Mus musculus Anxa10, Annexin A10

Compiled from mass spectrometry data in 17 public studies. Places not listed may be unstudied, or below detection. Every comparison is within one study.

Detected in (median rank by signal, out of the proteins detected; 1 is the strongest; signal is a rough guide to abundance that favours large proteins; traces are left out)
gastric epithelial cells | rank 66 of 4400 (1 study)
stomach | rank 280 of 7700 (3 studies, 91 to 430)
pancreatic cancer organoids | rank 700 of 5100 (1 study)
feces (microbial community with Mus musculus) | rank 290 of 750 (1 study)
intestinal organoids | rank 980 of 4600 (1 study)
femur | rank 1800 of 6200 (1 study)
forearm bone | rank 2000 of 6400 (1 study)
pelvis | rank 2100 of 6100 (1 study)
pancreatic cancer cells | rank 2600 of 7100 (1 study)
iKras PDAC cells | rank 2500 of 5100 (1 study)
Hepa 1-6 cells | rank 3900 of 6100 (2 studies, 2400 to 5400)

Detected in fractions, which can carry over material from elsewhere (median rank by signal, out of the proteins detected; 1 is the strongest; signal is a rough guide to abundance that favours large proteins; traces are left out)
pancreatic cancer cells, culture medium | rank 690 of 2800 (1 study)

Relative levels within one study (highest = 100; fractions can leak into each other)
stomach 100

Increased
spared nerve injury vs sham, 10 days after surgery [L3-5 dorsal root ganglia of 12-week-old male mice]: 3.5-fold (n=6)
hymeglusin vs untreated control [mouse small intestinal organoids grown in culture]: 1.9-fold (n=3)
spared nerve injury vs sham surgery, 14 days after [sciatic nerve of 4-week-old female mice]: quantified only in female 4w SNI d14 (n=5)

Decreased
CYLD-deficient vs wild-type, day 3 of reprogramming [mouse embryonic fibroblasts and early iPSC colonies during reprogramming with Yamanaka factors]: quantified only in WT day 3 (n=3)
CYLD-deficient vs wild-type, day 4 of reprogramming [mouse embryonic fibroblasts and early iPSC colonies during reprogramming with Yamanaka factors]: 3.7-fold (n=3)